Gallus gallus Interleukin 1 receptor accessory protein (IL1RAP)

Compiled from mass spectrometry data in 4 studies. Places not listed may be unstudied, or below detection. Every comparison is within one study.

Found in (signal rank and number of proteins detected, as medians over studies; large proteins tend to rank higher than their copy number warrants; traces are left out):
blood plasma [no. 85 of 410 (2 studies, 77 to 93)]
liver [no. 1800 of 5300 (1 study)]

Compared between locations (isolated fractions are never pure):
Gallus gallus embryo cells; migrasomes (collagen) vs cell body: 1.6-fold higher (n=3)